Title: Os02g0750100 – Os02g0750100 protein in Oryza sativa

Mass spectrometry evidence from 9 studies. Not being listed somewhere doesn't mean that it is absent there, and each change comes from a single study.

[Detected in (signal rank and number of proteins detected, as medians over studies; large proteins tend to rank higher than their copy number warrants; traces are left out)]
leaf: no. 170 of 6800 (6 studies, 58 to 1700)
leaf (Oryza sativa with Schizotetranychus oryzae): no. 230 of 510 (1 study)
shoot (Oryza sativa with Rhizoctonia solani): no. 1100 of 4300 (1 study)
shoot: no. 1200 of 4300 (1 study)
seedling: no. 1300 of 4200 (1 study)

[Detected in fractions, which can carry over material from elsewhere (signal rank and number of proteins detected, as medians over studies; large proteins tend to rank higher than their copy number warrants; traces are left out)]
chloroplasts, membranes: no. 29 of 440 (1 study)